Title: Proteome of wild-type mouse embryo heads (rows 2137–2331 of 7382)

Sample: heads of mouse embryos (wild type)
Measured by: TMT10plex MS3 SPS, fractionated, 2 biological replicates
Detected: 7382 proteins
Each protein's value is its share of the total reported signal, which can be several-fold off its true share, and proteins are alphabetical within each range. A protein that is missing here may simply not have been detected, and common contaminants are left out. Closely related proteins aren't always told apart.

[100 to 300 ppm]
Long-chain specific acyl-CoA dehydrogenase, mitochondrial (Acadl); Arf-GAP with coiled-coil, ANK repeat and PH domain-containing protein 2 (Acap2); Low molecular weight phosphotyrosine protein phosphatase (Acp1); Protein argonaute-1 (Ago1); S-adenosylhomocysteine hydrolase-like protein 1 (Ahcyl1); Aldehyde dehydrogenase family 16 member A1 (Aldh16a1); Retinal dehydrogenase 2 (Aldh1a2); Annexin A3 (Anxa3); AP-3 complex subunit mu-1 (Ap3m1); DCC-interacting protein 13-alpha (Appl1); Rho GTPase-activating protein 18 (Arhgap18); ADP-ribosylation factor-like protein 2 (Arl2); ADP-ribosylation factor-like protein 6 (Arl6); Isoaspartyl peptidase/L-asparaginase (Asrgl1); ATP synthase F(0) complex subunit g, mitochondrial (Atp5mg); BAG family molecular chaperone regulator 1 (Bag1); Breast cancer anti-estrogen resistance protein 1 (Bcar1); Pre-mRNA-splicing factor SPF27 (Bcas2); Branched-chain-amino-acid aminotransferase, cytosolic (Bcat1); B-cell CLL/lymphoma 9 protein (Bcl9); Golgi-resident adenosine 3',5'-bisphosphate 3'-phosphatase (Bpnt2); Complement component 1 Q subcomponent-binding protein, mitochondrial (C1qbp); Calmodulin-regulated spectrin-associated protein 2 (Camsap2); Protein CASC3 (Casc3); Caveolae-associated protein 1 (Cavin1).
Core-binding factor subunit beta (Cbfb); Chromobox protein homolog 5 (Cbx5); Coiled-coil domain-containing protein 124 (Ccdc124); Coiled-coil domain-containing protein 93 (Ccdc93); CD2-associated protein (Cd2ap); Chromodomain-helicase-DNA-binding protein 2 (Chd2); Citron Rho-interacting kinase (Cit); CCR4-NOT transcription complex subunit 3 (Cnot3); Collagen alpha-1(XI) chain (Col11a1); Collectin-12 (Colec12); Procollagen galactosyltransferase 1 (Colgalt1); COP9 signalosome complex subunit 6 (Cops6); Coronin-7 (Coro7); Cytochrome c oxidase subunit 5B, mitochondrial (Cox5b); Carnitine O-palmitoyltransferase 1, liver isoform (Cpt1a); Quinone oxidoreductase-like protein 1 (Cryzl1); C-terminal-binding protein 1 (Ctbp1); tRNA-dihydrouridine(47) synthase [NAD(P)(+)]-like (Dus3l); Delta(3,5)-Delta(2,4)-dienoyl-CoA isomerase, mitochondrial (Ech1); Translation initiation factor eIF2B subunit alpha (Eif2b1); Translation initiation factor eIF2B subunit delta (Eif2b4); Translation initiation factor eIF2B subunit epsilon (Eif2b5); Band 4.1-like protein 1 (Epb41l1); Ephrin type-B receptor 4 (Ephb4); Exocyst complex component 1 (Exoc1).
Exocyst complex component 3 (Exoc3); Exosome complex exonuclease RRP42 (Exosc7); Histone-lysine N-methyltransferase EZH2 (Ezh2); Fanconi anemia group I protein homolog (Fanci); Mitochondrial fission 1 protein (Fis1); FK506-binding protein 15 (Fkbp15); FERM domain-containing protein 4A (Frmd4a); Transcriptional repressor p66 alpha (Gatad2a); Intron Large complex component GCFC2 (Gcfc2); Lysophospholipase D GDPD1 (Gdpd1); ADP-ribosylation factor-binding protein GGA3 (Gga3); DNA replication complex GINS protein SLD5 (Gins4); Glycine dehydrogenase (decarboxylating), mitochondrial (Gldc); Guanine nucleotide-binding protein-like 3-like protein (Gnl3l); Golgi integral membrane protein 4 (Golim4); General transcription factor IIE subunit 1 (Gtf2e1); General transcription factor IIE subunit 2 (Gtf2e2); Guanylate kinase (Guk1); HAUS augmin-like complex subunit 1 (Haus1); HEAT repeat-containing protein 5A (Heatr5a); Isocitrate dehydrogenase [NAD] subunit gamma 1, mitochondrial (Idh3g); Immunoglobulin heavy constant gamma 2B (Ighg2b); Phosphatidylinositide phosphatase SAC2 (Inpp5f); Integrator complex subunit 2 (Ints2); Integrin beta-5 (Itgb5).
Junction plakoglobin (Jup); Kinesin-like protein KIF1B (Kif1b); Kinesin-like protein KIF20A (Kif20a); Kinesin-like protein KIF3B (Kif3b); Kinesin-like protein KIFC1 (Kifc1); Importin subunit alpha-3 (Kpna4); La-related protein 4 (Larp4); Endoplasmic reticulum junction formation protein lunapark (Lnpk); Lon protease homolog 2, peroxisomal (Lonp2); Lanosterol synthase (Lss); Putative RNA-binding protein Luc7-like 2 (Luc7l2); Core histone macro-H2A.1 (Macroh2a1); Melanoma-associated antigen D1 (Maged1); Alpha-mannosidase 2 (Man2a1); Alpha-mannosidase 2C1 (Man2c1); Mitogen-activated protein kinase kinase kinase kinase 5 (Map4k5); Mediator of RNA polymerase II transcription subunit 14 (Med14); Multiple PDZ domain protein (Mpdz); Methylthioribose-1-phosphate isomerase (Mri1); Large ribosomal subunit protein bL12m (Mrpl12); Cytochrome c oxidase subunit 2 (Mtco2); Myosin-14 (Myh14); Gamma-soluble NSF attachment protein (Napg); Condensin-2 complex subunit G2 (Ncapg2); Neurochondrin (Ncdn).
Nuclear receptor coactivator 5 (Ncoa5); NADH dehydrogenase [ubiquinone] 1 alpha subcomplex subunit 7 (Ndufa7); NADH dehydrogenase [ubiquinone] 1 beta subcomplex subunit 10 (Ndufb10); Protein NEDD1 (Nedd1); Negative elongation factor D (Nelfcd); NIF3-like protein 1 (Nif3l1); Protein NipSnap homolog 1 (Nipsnap1); 60S ribosomal export protein NMD3 (Nmd3); Ribosome biogenesis protein NOP53 (Nop53); Sterol-4-alpha-carboxylate 3-dehydrogenase, decarboxylating (Nsdhl); Prolyl 4-hydroxylase subunit alpha-2 (P4ha2); Polyadenylate-binding protein-interacting protein 1 (Paip1); p21-activated protein kinase-interacting protein 1 (Pak1ip1); Protein PALS1 (Pals1); Platelet-derived growth factor receptor beta (Pdgfrb); PDZ and LIM domain protein 4 (Pdlim4); Prefoldin subunit 1 (Pfdn1); GPI inositol-deacylase (Pgap1); GPI-anchor transamidase component PIGS (Pigs); GPI-anchor transamidase component PIGT (Pigt); Phosphatidylinositol 4,5-bisphosphate 3-kinase catalytic subunit alpha isoform (Pik3ca); Plexin-A2 (Plxna2); Protein O-glucosyltransferase 1 (Poglut1); Polymerase delta-interacting protein 2 (Poldip2); DNA-directed RNA polymerases I, II, and III subunit RPABC1 (Polr2e).
DNA-directed RNA polymerase II subunit RPB11 (Polr2j); Inorganic pyrophosphatase 2, mitochondrial (Ppa2); Peptidyl-prolyl cis-trans isomerase H (Ppih); Peptidyl-prolyl cis-trans isomerase-like 4 (Ppil4); Protein phosphatase inhibitor 2 (Ppp1r2); Serine/threonine-protein phosphatase 2A 56 kDa regulatory subunit epsilon isoform (Ppp2r5e); Serine/threonine-protein phosphatase 6 catalytic subunit (Ppp6c); Peroxiredoxin-4 (Prdx4); Glucosidase 2 subunit beta (Prkcsh); Parathymosin (Ptms); Tyrosine-protein phosphatase non-receptor type 9 (Ptpn9); Transcriptional regulator protein Pur-beta (Purb); Pyrroline-5-carboxylate reductase 2 (Pycr2); mRNA export factor (Rae1); REST corepressor 2 (Rcor2); GTP-binding protein Rheb (Rheb); Transforming protein RhoA (Rhoa); Large ribosomal subunit protein uL29 (Rpl35); Ribonuclease P protein subunit p30 (Rpp30); Regulation of nuclear pre-mRNA domain-containing protein 1A (Rprd1a); RRP15-like protein (Rrp15); Protein SAAL1 (Saal1); Small COPII coat GTPase SAR1B (Sar1b); Myotubularin-related protein 5 (Sbf1); N-terminal kinase-like protein (Scyl1).
Glia-derived nexin (Serpine2); Splicing factor 3A subunit 2 (Sf3a2); Splicing factor 3B subunit 4 (Sf3b4); Splicing factor 3B subunit 5 (Sf3b5); Splicing factor, suppressor of white-apricot homolog (Sfswap); Endophilin-B1 (Sh3glb1); SH3 domain-containing kinase-binding protein 1 (Sh3kbp1); Serine hydroxymethyltransferase, cytosolic (Shmt1); Mitochondrial carnitine/acylcarnitine carrier protein (Slc25a20); Sorbitol dehydrogenase (Sord); Cytospin-B (Specc1); SLIT-ROBO Rho GTPase-activating protein 1 (Srgap1); RNA polymerase II subunit A C-terminal domain phosphatase SSU72 (Ssu72); Syntaxin-1B (Stx1b); Small ubiquitin-related modifier 2 (Sumo2); Synapse-associated protein 1 (Syap1); Synapsin-1 (Syn1); Serine/threonine-protein kinase TAO1 (Taok1); Threonine--tRNA ligase, mitochondrial (Tars2); TBC1 domain family member 13 (Tbc1d13); Transducin beta-like protein 2 (Tbl2); Transcription factor 20 (Tcf20); Tudor and KH domain-containing protein (Tdrkh); Telomere length regulation protein TEL2 homolog (Telo2); Teneurin-4 (Tenm4).
Trimethylguanosine synthase (Tgs1); THO complex subunit 5 homolog (Thoc5); Transmembrane 9 superfamily member 4 (Tm9sf4); Transmembrane protein 43 (Tmem43); Thioredoxin-related transmembrane protein 4 (Tmx4); Trafficking protein particle complex subunit 12 (Trappc12); Telomerase RNA component interacting RNase (Trir); Tetratricopeptide repeat protein 5 (Ttc5); Tubulin gamma-1 chain (Tubg1); Upstream-binding protein 1 (Ubp1); UBX domain-containing protein 7 (Ubxn7); Ubiquitin recognition factor in ER-associated degradation protein 1 (Ufd1); Vacuolar protein sorting-associated protein 33A (Vps33a); Vacuolar protein sorting-associated protein 45 (Vps45); Vacuolar protein sorting-associated protein VTA1 homolog (Vta1); WD repeat-containing protein 48 (Wdr48); Zinc finger CCCH domain-containing protein 13 (Zc3h13); Zinc finger E-box-binding homeobox 2 (Zeb2); Zinc finger protein 318 (Znf318); Zinc finger protein 521 (Znf521).